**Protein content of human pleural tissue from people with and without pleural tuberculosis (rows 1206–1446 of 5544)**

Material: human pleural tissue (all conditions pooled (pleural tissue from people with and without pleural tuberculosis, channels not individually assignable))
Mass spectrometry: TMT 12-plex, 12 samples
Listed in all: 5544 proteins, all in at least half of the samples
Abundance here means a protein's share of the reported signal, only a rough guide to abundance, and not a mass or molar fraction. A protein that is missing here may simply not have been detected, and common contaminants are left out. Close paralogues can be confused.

1206. VPS29 Vacuolar protein sorting-associated protein 29 | 0.022%
1207. ALDH1A3 Retinaldehyde dehydrogenase 3 | 0.022%
1208. HSD17B11 Estradiol 17-beta-dehydrogenase 11 | 0.022%
1209. ADAMTSL4 ADAMTS-like protein 4 | 0.022%
1210. SUN2 SUN domain-containing protein 2 | 0.022%
1211. LTBP1 Latent-transforming growth factor beta-binding protein 1 | 0.022%
1212. PZP Pregnancy zone protein | 0.022%
1213. CAMK2D Calcium/calmodulin-dependent protein kinase type II subunit delta | 0.022%
1214. RPS18 Small ribosomal subunit protein uS13 | 0.022%
1215. TBCD Tubulin-specific chaperone D | 0.022%
1216. PKN1 Serine/threonine-protein kinase N1 | 0.022%
1217. RUVBL1 RuvB-like 1 | 0.022%
1218. SGPL1 Sphingosine-1-phosphate lyase 1 | 0.022%
1219. RPA1 Replication protein A 70 kDa DNA-binding subunit | 0.022%
1220. TRNT1 CCA tRNA nucleotidyltransferase 1, mitochondrial | 0.022%
1221. SSRP1 FACT complex subunit SSRP1 | 0.022%
1222. PSMB2 Proteasome subunit beta type-2 | 0.022%
1223. GTF2F2 General transcription factor IIF subunit 2 | 0.022%
1224. HOOK3 Protein Hook homolog 3 | 0.022%
1225. HMGB1 High mobility group protein B1 | 0.022%
1226. EPN1 Epsin-1 | 0.022%
1227. ACP2 Lysosomal acid phosphatase | 0.022%
1228. ATP5F1C ATP synthase F(1) complex subunit gamma, mitochondrial | 0.022%
1229. LARP4B La-related protein 4B | 0.022%
1230. SYNPO Synaptopodin | 0.022%
1231. SEPTIN7 Septin-7 | 0.022%
1232. PSMD5 26S proteasome non-ATPase regulatory subunit 5 | 0.022%
1233. MARK2 Serine/threonine-protein kinase MARK2 | 0.022%
1234. TMX3 Protein disulfide-isomerase TMX3 | 0.022%
1235. SERPING1 Plasma protease C1 inhibitor | 0.022%
1236. FGL2 Fibroleukin | 0.022%
1237. SNX1 Sorting nexin-1 | 0.022%
1238. CLTB Clathrin light chain B | 0.022%
1239. HGS Hepatocyte growth factor-regulated tyrosine kinase substrate | 0.022%
1240. DDX17 Probable ATP-dependent RNA helicase DDX17 | 0.022%
1241. ARPC5 Actin-related protein 2/3 complex subunit 5 | 0.022%
1242. APOC1 Apolipoprotein C-I | 0.022%
1243. CIAPIN1 Anamorsin | 0.022%
1244. ESYT2 Extended synaptotagmin-2 | 0.022%
1245. VPS26A Vacuolar protein sorting-associated protein 26A | 0.021%
1246. RPL13A Large ribosomal subunit protein uL13 | 0.021%
1247. TLR2 Toll-like receptor 2 | 0.021%
1248. CLTA Clathrin light chain A | 0.021%
1249. GMPS GMP synthase [glutamine-hydrolyzing] | 0.021%
1250. ASAP1 Arf-GAP with SH3 domain, ANK repeat and PH domain-containing protein 1 | 0.021%
1251. PLIN2 Perilipin-2 | 0.021%
1252. FILIP1L Filamin A-interacting protein 1-like | 0.021%
1253. NRDC Nardilysin | 0.021%
1254. CHMP5 Charged multivesicular body protein 5 | 0.021%
1255. MOV10 Helicase MOV-10 | 0.021%
1256. TLN2 Talin-2 | 0.021%
1257. IFIT1 Antiviral innate immune response effector IFIT1 | 0.021%
1258. FYCO1 FYVE and coiled-coil domain-containing protein 1 | 0.021%
1259. DHRS7 Dehydrogenase/reductase SDR family member 7 | 0.021%
1260. MMP14 Matrix metalloproteinase-14 | 0.021%
1261. PRELP Prolargin | 0.021%
1262. MAPK1 Mitogen-activated protein kinase 1 | 0.021%
1263. PSMD7 26S proteasome non-ATPase regulatory subunit 7 | 0.021%
1264. MSH6 DNA mismatch repair protein Msh6 | 0.021%
1265. VPS33B Vacuolar protein sorting-associated protein 33B | 0.021%
1266. MECP2 Methyl-CpG-binding protein 2 | 0.021%
1267. SRSF4 Serine/arginine-rich splicing factor 4 | 0.021%
1268. RPL9 Large ribosomal subunit protein uL6 | 0.021%
1269. BCLAF1 Bcl-2-associated transcription factor 1 | 0.021%
1270. RCN1 Reticulocalbin-1 | 0.021%
1271. RANBP3 Ran-binding protein 3 | 0.021%
1272. PEPD Xaa-Pro dipeptidase | 0.021%
1273. GFPT1 Glutamine--fructose-6-phosphate aminotransferase [isomerizing] 1 | 0.021%
1274. PRMT5 Protein arginine N-methyltransferase 5 | 0.021%
1275. LSP1 Lymphocyte-specific protein 1 | 0.021%
1276. CZIB CXXC motif containing zinc binding protein | 0.021%
1277. CELF2 CUGBP Elav-like family member 2 | 0.021%
1278. IST1 IST1 homolog | 0.021%
1279. GPX8 Probable glutathione peroxidase 8 | 0.021%
1280. VAPB Vesicle-associated membrane protein-associated protein B/C | 0.021%
1281. WASF2 Actin-binding protein WASF2 | 0.021%
1282. DDX21 Nucleolar RNA helicase 2 | 0.021%
1283. LILRB4 Leukocyte immunoglobulin-like receptor subfamily B member 4 | 0.021%
1284. MAT2A S-adenosylmethionine synthase isoform type-2 | 0.021%
1285. VPS18 Vacuolar protein sorting-associated protein 18 homolog | 0.021%
1286. TJP1 Tight junction protein 1 | 0.021%
1287. SKAP2 Src kinase-associated phosphoprotein 2 | 0.021%
1288. RP2 Protein XRP2 | 0.021%
1289. EXOC8 Exocyst complex component 8 | 0.021%
1290. TFAM Transcription factor A, mitochondrial | 0.021%
1291. NBN Nibrin | 0.021%
1292. FKBP9 Peptidyl-prolyl cis-trans isomerase FKBP9 | 0.021%
1293. KCNAB2 Voltage-gated potassium channel subunit beta-2 | 0.021%
1294. ATP2A3 Sarcoplasmic/endoplasmic reticulum calcium ATPase 3 | 0.021%
1295. STK24 Serine/threonine-protein kinase 24 | 0.021%
1296. DNAJC8 DnaJ homolog subfamily C member 8 | 0.021%
1297. CYCS Cytochrome c | 0.021%
1298. SORD Sorbitol dehydrogenase | 0.021%
1299. TPM2 Tropomyosin beta chain | 0.021%
1300. PPP3CB Serine/threonine-protein phosphatase 2B catalytic subunit beta isoform | 0.021%
1301. GCLC Glutamate--cysteine ligase catalytic subunit | 0.021%
1302. ACBD3 Golgi resident protein GCP60 | 0.021%
1303. GNL3 Guanine nucleotide-binding protein-like 3 | 0.021%
1304. PIP4K2A Phosphatidylinositol 5-phosphate 4-kinase type-2 alpha | 0.021%
1305. VDAC3 Non-selective voltage-gated ion channel VDAC3 | 0.021%
1306. HNRNPUL1 Heterogeneous nuclear ribonucleoprotein U-like protein 1 | 0.021%
1307. LGALS3BP Galectin-3-binding protein | 0.021%
1308. PPP1R21 Protein phosphatase 1 regulatory subunit 21 | 0.021%
1309. PI4K2A Phosphatidylinositol 4-kinase type 2-alpha | 0.021%
1310. SAE1 SUMO-activating enzyme subunit 1 | 0.021%
1311. RIPK1 Receptor-interacting serine/threonine-protein kinase 1 | 0.021%
1312. SLC2A1 Solute carrier family 2, facilitated glucose transporter member 1 | 0.021%
1313. ARAP1 Arf-GAP with Rho-GAP domain, ANK repeat and PH domain-containing protein 1 | 0.021%
1314. TRIP12 E3 ubiquitin-protein ligase TRIP12 | 0.021%
1315. ATXN2L Ataxin-2-like protein | 0.021%
1316. RAB18 Ras-related protein Rab-18 | 0.021%
1317. SEC62 Translocation protein SEC62 | 0.021%
1318. ETFDH Electron transfer flavoprotein-ubiquinone oxidoreductase, mitochondrial | 0.021%
1319. MAP1S Microtubule-associated protein 1S | 0.021%
1320. ETFA Electron transfer flavoprotein subunit alpha, mitochondrial | 0.021%
1321. FES Tyrosine-protein kinase Fes/Fps | 0.021%
1322. ABCA1 Phospholipid-transporting ATPase ABCA1 | 0.021%
1323. MIF Macrophage migration inhibitory factor | 0.021%
1324. PABPC4 Polyadenylate-binding protein 4 | 0.021%
1325. UAP1 UDP-N-acetylhexosamine pyrophosphorylase | 0.021%
1326. SH3GL1 Endophilin-A2 | 0.021%
1327. IL18 Interleukin-18 | 0.021%
1328. SPARC SPARC | 0.021%
1329. DIS3 Exosome complex exonuclease RRP44 | 0.02%
1330. ENSA Alpha-endosulfine | 0.02%
1331. HNRNPA3 Heterogeneous nuclear ribonucleoprotein A3 | 0.02%
1332. HBS1L HBS1-like protein | 0.02%
1333. PRMT1 Protein arginine N-methyltransferase 1 | 0.02%
1334. DICER1 Endoribonuclease Dicer | 0.02%
1335. ABR Active breakpoint cluster region-related protein | 0.02%
1336. SERPINB8 Serpin B8 | 0.02%
1337. LPCAT2 Lysophosphatidylcholine acyltransferase 2 | 0.02%
1338. SRRM2 Serine/arginine repetitive matrix protein 2 | 0.02%
1339. LPXN Leupaxin | 0.02%
1340. ATP5PD ATP synthase peripheral stalk subunit d, mitochondrial | 0.02%
1341. CCDC80 Coiled-coil domain-containing protein 80 | 0.02%
1342. TMTC3 Protein O-mannosyl-transferase TMTC3 | 0.02%
1343. SLC25A11 Mitochondrial 2-oxoglutarate/malate carrier protein | 0.02%
1344. DNM1L Dynamin-1-like protein | 0.02%
1345. TRIOBP TRIO and F-actin-binding protein | 0.02%
1346. CD63 CD63 antigen | 0.02%
1347. BLMH Bleomycin hydrolase | 0.02%
1348. RNMT mRNA cap guanine-N(7) methyltransferase | 0.02%
1349. NCEH1 Neutral cholesterol ester hydrolase 1 | 0.02%
1350. RTRAF RNA transcription, translation and transport factor protein | 0.02%
1351. BSG Basigin | 0.02%
1352. PDPR Pyruvate dehydrogenase phosphatase regulatory subunit, mitochondrial | 0.02%
1353. ELP1 Elongator complex protein 1 | 0.02%
1354. NIPBL Nipped-B-like protein | 0.02%
1355. RRAGC Ras-related GTP-binding protein C | 0.02%
1356. NIT2 Omega-amidase NIT2 | 0.02%
1357. CDC5L Cell division cycle 5-like protein | 0.02%
1358. GSTK1 Glutathione S-transferase kappa 1 | 0.02%
1359. F10 Coagulation factor X | 0.02%
1360. TBC1D2B TBC1 domain family member 2B | 0.02%
1361. ATP6V0A1 V-type proton ATPase 116 kDa subunit a 1 | 0.02%
1362. IMPDH2 Inosine-5'-monophosphate dehydrogenase 2 | 0.02%
1363. FAS Tumor necrosis factor receptor superfamily member 6 | 0.02%
1364. SAMSN1 SAM domain-containing protein SAMSN-1 | 0.02%
1365. C8G Complement component C8 gamma chain | 0.02%
1366. PPP3CA Protein phosphatase 3 catalytic subunit alpha | 0.02%
1367. EXOC5 Exocyst complex component 5 | 0.02%
1368. SLC25A20 Mitochondrial carnitine/acylcarnitine carrier protein | 0.02%
1369. MON2 Protein MON2 homolog | 0.02%
1370. RHOG Rho-related GTP-binding protein RhoG | 0.02%
1371. MGAT1 Alpha-1,3-mannosyl-glycoprotein 2-beta-N-acetylglucosaminyltransferase | 0.02%
1372. PDXDC1 Pyridoxal-dependent decarboxylase domain-containing protein 1 | 0.02%
1373. TBC1D5 TBC1 domain family member 5 | 0.02%
1374. TRAP1 Heat shock protein 75 kDa, mitochondrial | 0.02%
1375. MARS1 Methionine--tRNA ligase, cytoplasmic | 0.02%
1376. INTS1 Integrator complex subunit 1 | 0.02%
1377. HNRNPAB Heterogeneous nuclear ribonucleoprotein A/B | 0.02%
1378. PHB1 Prohibitin 1 | 0.02%
1379. YTHDC2 3'-5' RNA helicase YTHDC2 | 0.02%
1380. CUL2 Cullin-2 | 0.02%
1381. MMUT Methylmalonyl-CoA mutase, mitochondrial | 0.02%
1382. IMPA1 Inositol monophosphatase 1 | 0.02%
1383. MOB1B MOB kinase activator 1B | 0.02%
1384. TEP1 Telomerase protein component 1 | 0.02%
1385. PAPSS2 Bifunctional 3'-phosphoadenosine 5'-phosphosulfate synthase 2 | 0.02%
1386. NOP58 Nucleolar protein 58 | 0.02%
1387. KPNA6 Importin subunit alpha-7 | 0.02%
1388. SRP9 Signal recognition particle 9 kDa protein | 0.02%
1389. STX5 Syntaxin-5 | 0.02%
1390. PHLDB1 Pleckstrin homology-like domain family B member 1 | 0.02%
1391. NAPA Alpha-soluble NSF attachment protein | 0.02%
1392. COL5A2 Collagen alpha-2(V) chain | 0.02%
1393. ETF1 Eukaryotic peptide chain release factor subunit 1 | 0.02%
1394. RPS11 Small ribosomal subunit protein uS17 | 0.02%
1395. SOD2 Superoxide dismutase [Mn], mitochondrial | 0.02%
1396. GAA Lysosomal alpha-glucosidase | 0.02%
1397. MFGE8 Lactadherin | 0.02%
1398. AMPD2 AMP deaminase 2 | 0.02%
1399. EIF4A3 Eukaryotic initiation factor 4A-III | 0.02%
1400. UQCRC2 Cytochrome b-c1 complex subunit 2, mitochondrial | 0.02%
1401. PGRMC2 Membrane-associated progesterone receptor component 2 | 0.02%
1402. RRP12 RRP12-like protein | 0.02%
1403. AKT2 RAC-beta serine/threonine-protein kinase | 0.02%
1404. PALM2AKAP2 PALM2-AKAP2 fusion protein | 0.02%
1405. ABCF2 ATP-binding cassette sub-family F member 2 | 0.02%
1406. CSPG4 Chondroitin sulfate proteoglycan 4 | 0.02%
1407. ACOT7 Cytosolic acyl coenzyme A thioester hydrolase | 0.02%
1408. TUBA4A Tubulin alpha-4A chain | 0.02%
1409. VPS45 Vacuolar protein sorting-associated protein 45 | 0.02%
1410. MCM6 DNA replication licensing factor MCM6 | 0.02%
1411. ADA2 Adenosine deaminase 2 | 0.02%
1412. CLIC4 Chloride intracellular channel protein 4 | 0.02%
1413. MYO1D Unconventional myosin-Id | 0.02%
1414. RRAS Ras-related protein R-Ras | 0.02%
1415. U2SURP U2 snRNP-associated SURP motif-containing protein | 0.02%
1416. CPSF3 Cleavage and polyadenylation specificity factor subunit 3 | 0.02%
1417. PTK2B Protein-tyrosine kinase 2-beta | 0.02%
1418. NUP153 Nuclear pore complex protein Nup153 | 0.02%
1419. RPRD1B Regulation of nuclear pre-mRNA domain-containing protein 1B | 0.02%
1420. ARPC4 Actin-related protein 2/3 complex subunit 4 | 0.02%
1421. MPRIP Myosin phosphatase Rho-interacting protein | 0.019%
1422. SH3BGRL Adapter SH3BGRL | 0.019%
1423. PPID Peptidyl-prolyl cis-trans isomerase D | 0.019%
1424. HLA-DRB1 HLA class II histocompatibility antigen, DRB1 beta chain | 0.019%
1425. MAP1A Microtubule-associated protein 1A | 0.019%
1426. TNKS1BP1 182 kDa tankyrase-1-binding protein | 0.019%
1427. PLXND1 Plexin-D1 | 0.019%
1428. LNPEP Leucyl-cystinyl aminopeptidase | 0.019%
1429. RIPOR1 Rho family-interacting cell polarization regulator 1 | 0.019%
1430. PDAP1 28 kDa heat- and acid-stable phosphoprotein | 0.019%
1431. VPS16 Vacuolar protein sorting-associated protein 16 homolog | 0.019%
1432. DYNC1I2 Cytoplasmic dynein 1 intermediate chain 2 | 0.019%
1433. NME1 Nucleoside diphosphate kinase A | 0.019%
1434. GFPT2 Glutamine--fructose-6-phosphate aminotransferase [isomerizing] 2 | 0.019%
1435. DDX60 Probable ATP-dependent RNA helicase DDX60 | 0.019%
1436. CMAS N-acylneuraminate cytidylyltransferase | 0.019%
1437. LUC7L2 Putative RNA-binding protein Luc7-like 2 | 0.019%
1438. ATP6V1D V-type proton ATPase subunit D | 0.019%
1439. THOC1 THO complex subunit 1 | 0.019%
1440. RHOA Transforming protein RhoA | 0.019%
1441. SDHB Succinate dehydrogenase [ubiquinone] iron-sulfur subunit, mitochondrial | 0.019%
1442. NUCB2 Nucleobindin-2 | 0.019%
1443. CLIP2 CAP-Gly domain-containing linker protein 2 | 0.019%
1444. EIF2S2 Eukaryotic translation initiation factor 2 subunit 2 | 0.019%
1445. IGHG4 Immunoglobulin heavy constant gamma 4 | 0.019%
1446. UBE4A Ubiquitin conjugation factor E4 A | 0.019%